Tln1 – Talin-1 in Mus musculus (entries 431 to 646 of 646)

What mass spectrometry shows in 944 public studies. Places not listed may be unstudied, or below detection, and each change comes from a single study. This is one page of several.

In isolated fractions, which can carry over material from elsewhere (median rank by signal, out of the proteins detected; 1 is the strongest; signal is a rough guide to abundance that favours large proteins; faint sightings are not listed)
• 4T1 cells, microvesicles [no. 65 of 460 (1 study)]
• brain microvessels, microvascular fragments [no. 290 of 9100 (1 study)]
• spinal cord, insoluble fraction [no. 210 of 3800 (1 study)]
• blood plasma, extracellular vesicles (Mus musculus with Homo sapiens with Plasmodium vivax) [no. 54 of 250 (1 study)]
• blood serum, extracellular vesicles (Mus musculus with Leishmania infantum) [no. 58 of 280 (1 study)]
• embryonic stem cells, nucleus [no. 220 of 4200 (1 study)]
• heart, decellularized extracellular matrix [no. 180 of 2600 (1 study)]
• brain endothelial cells, extracellular vesicles [no. 250 of 4900 (1 study)]
• Renca cells, extracellular vesicles [no. 110 of 840 (1 study)]
• embryonic stem cells, cytosol [no. 220 of 3300 (1 study)]
• splenic dendritic cells, intracellular compartment [no. 160 of 1500 (1 study)]
• cultured cancer cell lines, extracellular vesicles [no. 160 of 1400 (1 study)]
• macrophages, ribosomes [no. 160 of 1400 (1 study)]
• 4T1 cells, big extracellular vesicles [no. 110 of 620 (1 study)]
• MC3T3-E1 cells, matrix vesicles [no. 180 of 1600 (1 study)]
• liver, cytoplasm [no. 370 of 6600 (1 study)]
• stem cells, chromatin [no. 310 of 4600 (1 study)]
• dermal fibroblasts, culture medium [no. 160 of 1200 (2 studies, 94 to 230)]
• K7M2 cells, extracellular vesicles [no. 130 of 700 (1 study)]
• brown adipose tissue, mitochondria [no. 190 of 1500 (3 studies, 82 to 240)]
• placenta, extracellular vesicles [no. 180 of 1200 (1 study)]
• M1 myeloid leukemia cells, cell surface [no. 140 of 800 (1 study)]
• B16-F10 cells, protein aggregates [no. 190 of 1400 (1 study)]
• Tm1 cells, culture medium [no. 160 of 940 (1 study)]
• RAW264.7 cells, exosomes [no. 140 of 790 (1 study)]
• cytotoxic T cells, culture medium [no. 160 of 1000 (1 study)]
• brown adipocytes, mitochondria [no. 290 of 3200 (1 study)]
• 4T1 cells, small extracellular vesicles [no. 300 of 3300 (2 studies, 130 to 470)]
• fibroblasts, culture medium [no. 230 of 1900 (2 studies, 170 to 290)]
• heart, membranes [no. 330 of 3800 (2 studies, 58 to 600)]
• hepatic stellate cells, cytosol [no. 300 of 3100 (1 study)]
• tail tendon, soluble fraction [no. 280 of 2600 (1 study)]
• 8661 pancreatic cancer cells, culture medium [no. 280 of 2600 (1 study)]
• hepatocytes, culture medium [no. 210 of 1400 (1 study)]
• intestinal organoids, mitochondria [no. 300 of 2700 (1 study)]
• Melan-a cells, culture medium [no. 170 of 850 (1 study)]
• HCA1 hepatocellular carcinoma cells, extracellular vesicles [no. 140 of 560 (1 study)]
• skeletal muscle, cytosol [no. 240 of 1500 (1 study)]
• small intestinal epithelial cells, membranes [no. 500 of 6400 (1 study)]
• cancer-associated fibroblasts, culture medium [no. 380 of 3400 (1 study)]
• induced regulatory T cells, cell surface [no. 320 of 2400 (1 study)]
• GT1-7 cells, light organelle pellet [no. 400 of 3500 (1 study)]
• brain, membranes [no. 420 of 3900 (3 studies, 380 to 710)]
• C2C12 cells, nucleus [no. 520 of 5800 (1 study)]
• liver, mitochondria [no. 310 of 2100 (2 studies, 87 to 540)]
• reprogrammed hepatocytes, culture medium [no. 280 of 1700 (1 study)]
• MC38 cells, culture medium [no. 310 of 1800 (1 study)]
• cerebral cortex, synaptoneurosomes [no. 690 of 8600 (1 study)]
• J774 macrophages, light membranes [no. 420 of 3100 (1 study)]
• kidney, nuclear extract [no. 660 of 7200 (1 study)]
• GT1-7 cells, mitochondria [no. 460 of 3400 (1 study)]
• heart, integral membranes [no. 270 of 1100 (1 study)]
• cortical cultures, culture medium (Mus musculus with Human alphaherpesvirus 1) [no. 420 of 2600 (1 study)]
• tail tendon, high salt/SDS extract [no. 280 of 1100 (1 study)]
• liver, nuclear extract [no. 720 of 6500 (1 study)]
• liver, extracellular vesicles [no. 340 of 1400 (1 study)]
• mesothelial cells, cytosol [no. 620 of 4200 (1 study)]
• cortical cultures, culture medium [no. 480 of 2500 (1 study)]
• embryonic fibroblasts, culture medium [no. 460 of 2300 (2 studies, 190 to 740)]
• brain, synaptic vesicles [no. 550 of 3100 (1 study)]
• intestine, integral membranes [no. 460 of 1900 (1 study)]
• embryonic stem cells, chromatin [no. 700 of 3900 (4 studies, 330 to 1900)]
• striatum, synaptosomes [no. 1200 of 7800 (1 study)]
• brain and spinal cord, myelin [no. 880 of 4400 (1 study)]
• embryonic stem cells, mitotic chromosomes [no. 780 of 3100 (1 study)]
• hippocampus, synaptosomes [no. 990 of 4800 (3 studies, 360 to 1400)]
• hepatic stellate cells, membranes [no. 1100 of 3900 (1 study)]
• mesothelial cells, membranes [no. 1500 of 6000 (1 study)]
• cerebral cortex, synaptosomes [no. 1700 of 6400 (2 studies, 1100 to 2300)]
• hippocampus, cytosol [no. 2000 of 7800 (1 study)]
• cerebral cortex, cytosol [no. 2500 of 8200 (1 study)]

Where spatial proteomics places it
• plasma membrane [cortical neurons, primary neurons]
• actin cytoskeleton [E14TG2a cells]
• cytoplasm [liver]

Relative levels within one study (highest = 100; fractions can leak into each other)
• mesangial cells 100, podocytes 46, glomerular endothelial cells 40
• spleen 100, lung 74, kidney 42, heart 36, down to cerebellum 30
• kidney 100, liver 60, brain 27
• intestinal smooth muscle 100, intestinal crypt (Paneth cell-enriched) 21, intestinal villus 19
• lung 100, spleen 44, thymus 40, kidney 3
• blastocyst 100, morula 44, 8-cell embryo 35, late 2-cell embryo 34, down to MII oocytes 30
• cultured microglia 100, microglia 52, BV-2 cells 44
• kidney 100, liver 64, brain 36
• spleen 100, lung 95, bone marrow 85, stomach 62, down to brain 7
• sciatic nerve 100, dorsal root ganglion 41, paw skin 33, dorsal spinal cord 14
• fractions of 4T1 cells: large extracellular vesicles 100, blebbisomes 94, small extracellular vesicles 87, 2800 g pellet 79, down to motile vesicles 45

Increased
• blastocysts from C57BL/6J female x PWK/PhJ male mice, cultured in vitro from 8-cell embryos vs full-grown oocytes of C57BL/6J female mice | blastocyst vs full-grown oocyte | 4.1× (n=2)
• bone marrow-derived macrophages from mice | LPS (24 h) vs untreated, wild type | 1.8× (n=3)
• bronchoalveolar lavage fluid of mice | LPS (48 h) vs unchallenged, wild type mice | 3.5×
• bronchoalveolar lavage fluid of mice | LPS (48 h) vs unchallenged, mannose receptor knockout mice | 3.1×
• EpCAM+ colonic epithelial cells sorted from distal colon of C57BL/6 mice | C. rodentium-attached vs non-attached cells, wild-type infection at 6 dpi | 1.5× (n=3)
• EpCAM+ colonic epithelial cells sorted from distal colon of C57BL/6 mice | C. rodentium-attached vs non-attached cells, CRM12 infection at 6 dpi | 1.6× (n=3)
• corpus callosum of mice | lysolecithin lesion at 7 dpi vs no injection | 2.5× (n=4)
• corpus callosum of mice | lysolecithin lesion at 14 dpi vs no injection | 2.4× (n=5)
• cortex of E15.5 mouse embryos | Yamanaka factor induction (i4F-NES) vs control | 1.5× (n=4)
• epididymal visceral white adipose tissue of mice | 8 weeks high-fat diet vs 8 weeks regular chow | 1.7× (n=5)
• epididymal visceral white adipose tissue of mice | 4 weeks high-fat diet then 4 weeks chow vs 8 weeks regular chow | 1.7× (n=5)
• medium conditioned for 24 h by gonadal white adipose tissue adipocytes from high-fat-diet-fed mice | medium from Atg7 knockout adipocytes vs medium from wild type adipocytes, both on high-fat diet | 1.6× (n=4)
• neutrophils differentiated from mouse Hoxb8 cells for 4 days vs mouse Hoxb8 cell-derived progenitors, before differentiation | day 4 neutrophils vs day 0 progenitors, control cells | 2× (n=3)
• kidney of adult mice | unilateral ureteral obstruction vs sham operation | 1.9× (n=5)
• liver of LAP-tTA/tetO-MYC mice | MYC-driven hepatocellular carcinoma (MYC on) vs normal liver (MYC off) | 2.3× (n=9)
• liver of adult C57BL/6 mice | NRF1 knockout vs control | 2.2× (n=12)
• cytoplasmic fraction of livers from 3-month-old C57BL/6 mice | hepatocyte-specific Atg7 knockout vs control | 1.6×
• oocyte-like cells (mini-oocytes) induced in culture from mouse embryonic stem cells vs fully grown oocytes collected from ovaries of mice | 4F mini-oocytes (day 21) vs in vivo fully grown oocytes | 1.6× (n=3)
• oocyte-like cells (mini-oocytes) induced in culture from mouse embryonic stem cells vs fully grown oocytes collected from ovaries of mice | 8F mini-oocytes (day 21) vs in vivo fully grown oocytes | 4.4× (n=3)
• oocytes isolated from mouse ovaries | postnatal day 15 vs day 10 | 1.6× (n=6)
• serum-free culture medium (secretome) of mouse RAW264.7 macrophages | repeated LPS stimulation (LPS-tolerant) vs untreated | 1.6× (n=4)
• serum-free culture medium (secretome) of mouse RAW264.7 macrophages | repeated LPS stimulation (LPS-tolerant) vs single LPS stimulation | 1.8× (n=4)
• phagosomes isolated from RAW264.7 mouse macrophages | IFN-γ activation vs resting | 1.7× (n=3)
• neural retina of mice | AdipoR1 knockout vs wild type | 3.2× (n=6)
• retinas of young adult C57BL/6J mice raised in the dark until P28 then in cyclic light | rd10 retinal degeneration vs wild type | 6.3× (n=6)
• right ventricle of mice | Pkp2 conditional knockout vs control | 1.6× (n=5)
• skin of mice | skin incision vs sham | 1.8× (n=3)
• back skin of adult mice | imiquimod with vehicle gel vs vehicle gel only | 1.5× (n=6)
• synaptic membrane fraction from striatum of mice | glutamatergic neuron-specific Fbxo7 knockout vs wild type | 1.7× (n=3)
• tears of adult male mice | corneal abrasion (18 h) vs basal, in Pax6+/- mutant mice | 2.5× (n=5)
• testis of 11-month-old male mice | human aromatase overexpression (AROM+) vs wild type | 2.9× (n=3)

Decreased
• conditioned medium of lethally irradiated mouse 3T3-J2 fibroblast feeder cells | low-quality vs standard-quality feeder layer, medium at 16 h | 2.2× (n=3)
• aorta segments of adult male Apoe-/- mice | angiotensin II infusion vs saline | 1.5× (n=48)
• aorta of Ldlr-deficient mice | high-fat diet vs regular chow diet, 6 months | 2.1× (n=4)
• primary B cells from mouse lymph nodes | activated vs naive | 1.8× (n=3)
• B cells purified from lymph nodes of adult C57BL/6 mice | anti-CD40 + IL-4 (40 h) vs naive | 1.8× (n=3)
• B cells purified from lymph nodes of adult C57BL/6 mice | anti-IgM + anti-CD40 (40 h) vs naive | 1.5× (n=3)
• B cells purified from lymph nodes of adult C57BL/6 mice | anti-IgM + anti-CD40 + IL-4 (40 h) vs naive | 1.9× (n=3)
• B cells purified from lymph nodes of adult C57BL/6 mice | anti-IgM + IL-4 (40 h) vs naive | 2× (n=3)
• mouse Ba/F3 cells expressing FLT3-ITD with the insertion in the juxtamembrane domain | quizartinib (24 h) vs untreated | 1.6× (n=4)
• blood plasma of ApoE knockout mice | Stab1 knockout vs Stab1 wild type, both on ApoE knockout background | 4.1× (n=5)
• blood plasma of C57BL/6 (Black) mice | 5 days after Trypanosoma brucei brucei infection vs before infection, in control Black mice | 6.9× (n=4)
• blood plasma of haptoglobin-knockout mice | 5 days after Trypanosoma brucei brucei infection vs before infection, in haptoglobin-knockout mice | 6.1× (n=4)
• carotid artery and aortic vessel segments of ApoE-/- C57BL/6J mice on a high-fat diet after tandem stenosis surgery | unstable plaque vs healthy plaque-free artery | 1.6× (n=8)
• CD8+ T cells from wild-type mice | CD3/CD28 stimulation for 48 h vs not stimulated, Foxk1 knockout | 1.8× (n=4)
• cochleae of male BALB/c mice vs cochleae of adult male BALB/c mice | neonatal vs normal-hearing adult | 2.1× (n=3)
• mouse embryonic fibroblasts and early iPSC colonies during reprogramming with Yamanaka factors | CYLD-deficient vs wild-type, day 4 of reprogramming | 2.2× (n=3)
• mouse embryonic fibroblasts and early iPSC colonies during reprogramming with Yamanaka factors | day 3 vs day 0 of reprogramming, wild-type | 1.6× (n=3)
• mouse embryonic fibroblasts and early iPSC colonies during reprogramming with Yamanaka factors | day 3 vs day 0 of reprogramming, CYLD-deficient | 1.7× (n=3)
• conditioned Opti-MEM medium (secretome) of doxycycline-induced Cas9 mouse embryonic fibroblasts | Dmxl1 and Dmxl2 double knockout vs control sgRNA | 1.6× (n=5)
• mouse embryonic stem cell-derived gastruloids | 48 h vs 0 h | 1.8× (n=3)
• mouse embryonic stem cell-derived gastruloids | 72 h vs 0 h | 1.8× (n=3)
• mouse embryonic stem cell-derived gastruloids | 96 h vs 0 h | 1.8× (n=3)
• mouse embryonic stem cell-derived gastruloids | 120 h vs 0 h | 1.7× (n=3)
• intestinal epithelial cells isolated from the colon of mice | wild-type Citrobacter rodentium infection vs uninfected | 1.6× (n=2)
• liver of female Lal-/- (lysosomal acid lipase-deficient) mice | lanifibranor (30 mg/kg, 21 days) vs vehicle | 1.6× (n=4)
• mouse embryonic fibroblast (MEF) cells | osmotic stress (sucrose 450 mosm/L, 24 h) vs control medium, both mock transfected | 1.6× (n=5)
• mouse embryonic fibroblast (MEF) cells | osmotic stress (sucrose 450 mosm/L, 24 h) vs control medium, both Bpgm knockdown | 1.7× (n=5)
• neocortex lysate of CD-1 mice | E15.5 vs E14 | 2.8× (n=3)
• neocortex lysate of CD-1 mice | P0 vs E17 | 1.7× (n=3)
• sorted blood reticulocytes of mice | Ypel5 conditional knockout vs wild type | 1.4× (n=3)

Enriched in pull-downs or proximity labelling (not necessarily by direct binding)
• streptavidin pull-downs of biotinylated proteins from BV-2 mouse microglia expressing TurboID alone vs streptavidin pull-downs of biotinylated proteins from untransduced BV-2 mouse microglia | TurboID-expressing cells vs untransduced cells, both with biotin and PBS | quantified only in TurboID PBS (n=3)
• pull-downs with recombinant human FLNc domains from lysates of differentiated mouse C2 myotubes | FLNc d18-21 pull-down vs FLNc d1-3 pull-down | 20× (n=5)
• Strep-Tactin pull-downs from short-term expanded primary CD4+ T cells of mice | CD5-OST pull-down vs wild-type control pull-down, not stimulated | 8.5× (n=3)
• Strep-Tactin pull-downs from short-term expanded primary CD4+ T cells of mice | CD5-OST pull-down vs wild-type control pull-down, anti-CD3 and anti-CD4 stimulation for 30 s | 9.3× (n=3)
• Strep-Tactin pull-downs from short-term expanded primary CD4+ T cells of mice | CD5-OST pull-down vs wild-type control pull-down, anti-CD3 and anti-CD4 stimulation for 120 s | 3.7× (n=3)
• Strep-Tactin pull-downs from short-term expanded primary CD4+ T cells of mice | CD5-OST pull-down vs wild-type control pull-down, anti-CD3 and anti-CD4 stimulation for 300 s | 9.3× (n=3)
• Strep-Tactin pull-downs from short-term expanded primary CD4+ T cells of mice | CD5-OST pull-down vs wild-type control pull-down, pervanadate for 300 s | 5.2× (n=3)
• anti-FLAG pull-downs from formaldehyde-crosslinked doxycycline-inducible Dppa3-FLAG mouse embryonic stem cells | DPPA3-FLAG anti-FLAG pull-down vs control IgG | 6.7× (n=3)
• streptavidin pull-downs of biotinylated proteins from mouse im-PSC-C2 pancreatic fibroblasts | BirA*-ILK proximity labelling vs BirA* control | 5× (n=3)
• streptavidin pull-downs of biotinylated proteins from mouse im-PSC-C2 pancreatic fibroblasts | BirA*-LPP proximity labelling vs BirA* alone | 7.1× (n=3)
• streptavidin pull-downs of biotinylated proteins from mouse im-PSC-C2 pancreatic fibroblasts | BirA*-PINCH proximity labelling vs BirA* control | 12× (n=3)
• streptavidin pull-downs of biotinylated proteins from mouse im-PSC-C2 pancreatic fibroblasts | BirA*-α-parvin proximity labelling vs BirA* control | 2.9× (n=3); this study has 3 more such comparisons
• streptavidin pull-downs of nuclear fractions from mouse squamous cell carcinoma cells expressing FAK | Hic-5-BirA* pull-down vs BirA* empty vector pull-down | 27× (n=3)

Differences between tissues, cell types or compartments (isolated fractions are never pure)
• extracellular vesicles from mouse 4T1 breast cancer cells | MoVes vs small EVs | 1.7× lower (n=3)
• extracellular vesicles from mouse 4T1 breast cancer cells | MoVes vs large EVs | 2.5× lower (n=3)
• Mus musculus | brain capillary fraction vs whole brain lysate | 4.3× higher (n=4)
• Mus musculus | isolated brain endothelial cells vs full brain tissue | 13× higher (n=4)
• Mus musculus | GFP-positive interneurons vs GFP-negative cells, both from sham mice | 2.6× lower (n=6)
• Mus musculus | distal vs proximal colon epithelium | 1.8× higher (n=4)
• Mus musculus | dorsal spinal cord vs dorsal root ganglia | 2.8× lower (n=6)
• laser-capture microdissected regions of mouse small intestine | crypt region (Paneth cell-enriched) vs smooth muscle | 4.6× lower (n=3)
• Mus musculus | kidney vs brain | 3.6× higher (n=2)
• Mus musculus | kidney vs brain | 2.8× higher (n=2)
• Mus musculus nuclear extract | kidney vs liver, ZT7 | 1.7× higher (n=3)
• Mus musculus | Lgr5-high cells vs Lgr5-low cells | 1.6× lower (n=12)
• Mus musculus | liver vs brain | 2.2× higher (n=2)
• Mus musculus | liver vs brain | 1.8× higher (n=2)
• Mus musculus | lung vs kidney | 25× higher (n=3)
• Mus musculus membranes | lung vs liver | 17× higher (n=3)
• Mus musculus nuclear extract | lung vs liver, ZT7 | 7.4× higher (n=3)
• Mus musculus nuclear extract | lung vs liver, ZT10 | 12× higher (n=3)
• Mus musculus | mesangial cells vs endothelial cells | 2.5× higher (n=5)
• Mus musculus | epithelial cell-enriched fraction vs whole jejunum tissue | 2.6× lower (n=9)
• Mus musculus T-cell blasts | TIS vs parental cell lysate | 3.9× higher (n=3)
• Mus musculus T-cell blasts | exosomes vs parental cell lysate | 3.1× higher (n=3)
• Mus musculus T-cell blasts | TIS vs parental cell lysate | 6.2× higher (n=3)
• Mus musculus T-cell blasts | exosomes vs parental cell lysate | 1.5× higher (n=3)
• soleus muscle of mice, dissected into parts | tendon vs central muscle | 1.8× higher (n=4)

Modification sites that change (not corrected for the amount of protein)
• S1201 phosphorylation (P26039): quiescent primary lung fibroblasts from mice, grown to confluence in culture | 450 mOsm/l medium vs 350 mOsm/l control, both at 37 °C | 2.1× lower (n=2)
• S1225 phosphorylation (P26039): left ventricle tissue of adult mice | enalapril and metoprolol vs saline, in sham-operated mice | 2.3× lower (n=6)
• S1227 phosphorylation (P26039): hippocampus of adult male C57BL/6N mice | pilocarpine-induced status epilepticus vs mock treatment, both 24 h after, diazepam given to both | 1.4× higher (n=4)
• S1271 phosphorylation (P26039): Erk1-knockout, Erk2-null mouse embryonic stem cells expressing analogue-sensitive Erk2 Q103A and inducible cRAF-ErT2 | 4OHT induction of cRAF-ErT2 (2 h) vs non-induced, both with DMSO | 1.8× lower (n=3)
• S1328 phosphorylation (P26039): mouse Ba/F3 pro-B cells expressing JAK2 | EPO vs untreated, wild-type JAK2 | 1.8× higher (n=4)
• S1328 phosphorylation (P26039): mouse Ba/F3 pro-B cells expressing JAK2 | ruxolitinib and EPO vs EPO alone, wild-type JAK2 | 1.8× lower (n=4)
• S2040 phosphorylation (P26039): mouse 3T3-L1 adipocytes differentiated in culture | TNF vs untreated, both insulin-stimulated | 1.5× lower (n=4)
• S2040 phosphorylation (P26039): mouse 3T3-L1 adipocytes differentiated in culture | TNF vs untreated, both unstimulated | 1.8× lower (n=4)
• S2040 phosphorylation (P26039): mouse Ba/F3 pro-B cells expressing JAK2 | JAK2 V617F vs wild-type JAK2, both untreated | quantified only in WT untreated (n=4)
• S2162 phosphorylation (P26039): quiescent primary lung fibroblasts from mice, grown to confluence in culture | 450 mOsm/l medium vs 350 mOsm/l control, both at 37 °C | 1.7× lower (n=2)
• S2162 phosphorylation (P26039): quiescent primary lung fibroblasts from mice, grown to confluence in culture | 32 °C vs 37 °C, both in 350 mOsm/l medium | 2.3× higher (n=2)
• S405 phosphorylation (P26039): liver of mice | long-acting glucagon analogue vs vehicle, chow diet | 3.3× higher (n=4)
• S405 phosphorylation (P26039): liver of mice | long-acting glucagon analogue vs vehicle, wild type on high-fat diet | 2.2× higher (n=4)
• S405 phosphorylation (P26039): mouse NIH3T3 cell clones stably expressing human Erk1 | day 3 vs day 1 after plating, Erk1 R84H | 2.3× higher (n=3)
• S425 phosphorylation (P26039): mouse 3T3-L1 adipocytes differentiated in culture | insulin (100 nM, 10 min) vs no insulin, in dexamethasone-treated cells | 2.1× higher (n=4)
• S425 phosphorylation (P26039): mouse NIH3T3 cell clones stably expressing human Erk1 | day 3 vs day 1 after plating, wild-type Erk1 | 5× lower (n=3)
• S425 phosphorylation (P26039): mouse NIH3T3 cell clones stably expressing human Erk1 | day 3 vs day 1 after plating, Erk1 R84H | 2.7× lower (n=3)
• S425 phosphorylation (P26039): mouse NIH3T3 cell clones stably expressing human Erk1 | day 3 vs day 1 after plating, Erk1 R84S | 3× lower (n=3)
• S467 phosphorylation (P26039): 3T3-L1 adipocytes differentiated in culture from fibroblasts | BCNU and auranofin (2 h) vs untreated, both stimulated with insulin | 1.7× lower (n=4)
• S467 phosphorylation (P26039): 3T3-L1 adipocytes differentiated in culture from fibroblasts | insulin stimulation vs no insulin, both untreated | quantified only in control insulin (n=4)
• S979 phosphorylation (P26039): Erk1-knockout, Erk2-null mouse embryonic stem cells expressing analogue-sensitive Erk2 Q103A and inducible cRAF-ErT2 | 4OHT induction of cRAF-ErT2 (2 h) vs non-induced, both with DMSO | 1.4× higher (n=3)
• S979 phosphorylation (P26039): mouse mammary tumour cells with a conditional p38a (Mapk14) allele, SILAC-labelled cultures, phosphopeptide-enriched | p38a deletion (4-hydroxytamoxifen) vs ethanol vehicle | 2.4× higher (n=7)
• T1263 phosphorylation (P26039): quiescent primary lung fibroblasts from mice, grown to confluence in culture | 32 °C vs 37 °C, both in 350 mOsm/l medium | 1.4× higher (n=2)
• Y1116 phosphotyrosine (P26039): mouse NMuMG mammary epithelial cells stably expressing the indicated construct | Fgfr2 lacking exon 18 vs full-length Fgfr2 | 3.3× lower (n=3)
• Y1737 phosphotyrosine (P26039): mouse NMuMG mammary epithelial cells stably expressing the indicated construct | Fgfr2 lacking exon 18 vs full-length Fgfr2 | 3.6× lower (n=3)
• Y1777 phosphotyrosine (P26039): mouse NMuMG mammary epithelial cells stably expressing the indicated construct | Fgfr2 lacking exon 18 vs full-length Fgfr2 | 4× lower (n=3)
• Y1893 phosphotyrosine (P26039): mouse NMuMG mammary epithelial cells stably expressing the indicated construct | Fgfr2 lacking exon 18 vs full-length Fgfr2 | quantified only in Fgfr2-FL (n=3)
• Y26 phosphotyrosine (P26039): mouse NMuMG mammary epithelial cells stably expressing the indicated construct | Fgfr2 lacking exon 18 vs full-length Fgfr2 | quantified only in Fgfr2-FL (n=3)
• Y436 phosphotyrosine (P26039): mouse NMuMG mammary epithelial cells stably expressing the indicated construct | Fgfr2 lacking exon 18 vs full-length Fgfr2 | 1.7× lower (n=3)
• Y70 phosphorylation (P26039): mouse NMuMG mammary epithelial cells stably expressing the indicated construct | full-length Fgfr2 overexpression vs GFP | quantified only in Fgfr2-FL (n=4)
• Y70 phosphorylation (P26039): mouse NMuMG mammary epithelial cells stably expressing the indicated construct | Fgfr2 lacking exon 18 overexpression vs GFP | quantified only in Fgfr2-dE18 (n=4)
• Y70 phosphorylation (P26039): mouse NMuMG mammary epithelial cells stably expressing the indicated construct | Fgfr2 lacking exon 18 vs full-length Fgfr2 | 2.5× higher (n=4)